Arabidopsis thaliana At5g57700 Sialidase domain-containing protein

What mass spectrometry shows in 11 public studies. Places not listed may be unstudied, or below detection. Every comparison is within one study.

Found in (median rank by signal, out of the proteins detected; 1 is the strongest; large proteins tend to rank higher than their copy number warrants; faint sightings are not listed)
• root  no. 1700 of 6600 (3 studies, 1600 to 2700)
• leaf  no. 2300 of 4300 (1 study)
• shoot  no. 2500 of 5000 (2 studies)
• leaf epidermis (Arabidopsis thaliana with Fusarium graminearum)  no. 2200 of 3600 (1 study)
• seedling  no. 2800 of 4700 (3 studies, 2600 to 3000)
• whole plant  no. 3200 of 4900 (3 studies, 2600 to 7300)

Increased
• carbon starvation vs control with carbon, in Arabidopsis thaliana Col-0 plants: 2.6-fold (n=4)
• nitrogen starvation vs control with nitrogen, in Arabidopsis thaliana Col-0 plants: 2.2-fold (n=4)
• carbon starvation vs control with carbon, in atg5 knockout, in Arabidopsis thaliana plants: 1.6-fold (n=4)
• nitrogen starvation vs control with nitrogen, in atg5 knockout, in Arabidopsis thaliana plants: 1.5-fold (n=4); this study has 2 more such comparisons

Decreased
• proUBQ10::sfGFP-MfnG (OMY-producing) vs wild type, in roots of 14-day-old Arabidopsis thaliana seedlings grown on MS Gelzan plates: 2.2-fold (n=3)